== Arabidopsis thaliana At2g39750, Probable methyltransferase PMT11 ==

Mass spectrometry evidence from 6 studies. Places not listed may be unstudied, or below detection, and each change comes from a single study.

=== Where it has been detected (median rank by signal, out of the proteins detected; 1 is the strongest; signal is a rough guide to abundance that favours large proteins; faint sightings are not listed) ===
- mature pollen; no. 1300 of 3700 (1 study)
- leaf; no. 2800 of 4300 (1 study)
- seedling; no. 3300 of 5800 (1 study)
- seed; no. 4500 of 7800 (1 study)
- whole plant; no. 6200 of 10000 (1 study)

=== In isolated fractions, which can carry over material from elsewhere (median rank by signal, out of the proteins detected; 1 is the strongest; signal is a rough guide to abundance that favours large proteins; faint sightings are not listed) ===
- seed, monosomes; no. 960 of 6300 (1 study)

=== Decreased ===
- imbibed (48 h) vs after-ripened seeds, monosomal fraction, in seeds of Arabidopsis thaliana accession Cvi-0: 2.9-fold (n=3)
- Cvi-0 vs Col-0, imbibed seeds, monosomal fraction, in seeds of Arabidopsis thaliana accession Cvi-0 vs seeds of Arabidopsis thaliana accession Col-0: 2.1-fold (n=3)